Title: RPL8 60S ribosomal protein L8 in Gallus gallus

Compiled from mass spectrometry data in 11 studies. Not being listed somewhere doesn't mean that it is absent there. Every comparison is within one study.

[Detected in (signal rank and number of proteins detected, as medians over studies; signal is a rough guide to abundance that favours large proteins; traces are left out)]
chondrogenic micromass culture: no. 69 of 5900 (1 study)
midbrain: no. 69 of 5800 (1 study)
skeletal muscle: no. 74 of 1000 (1 study)
DT40 cells: no. 260 of 5100 (2 studies, 180 to 340)
liver: no. 230 of 3300 (2 studies, 120 to 350)
brain: no. 520 of 6300 (1 study)
embryonic fibroblasts: no. 370 of 2300 (1 study)
bursa of Fabricius (Gallus gallus with Reticuloendotheliosis virus): no. 900 of 5600 (1 study)
breast muscle: no. 620 of 1300 (1 study)

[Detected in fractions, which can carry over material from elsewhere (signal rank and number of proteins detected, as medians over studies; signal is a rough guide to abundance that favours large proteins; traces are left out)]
DT40 cells, chromatin: no. 930 of 4200 (1 study)

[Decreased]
day 6 vs day 1 of chondrogenic culture [chondrogenic micromass cultures from chicken embryonic limb bud chondroprogenitor cells]: 1.5-fold (n=3)

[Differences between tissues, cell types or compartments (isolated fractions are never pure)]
migrasomes (collagen) vs cell body [Gallus gallus embryo cells]: 3.2-fold higher (n=3)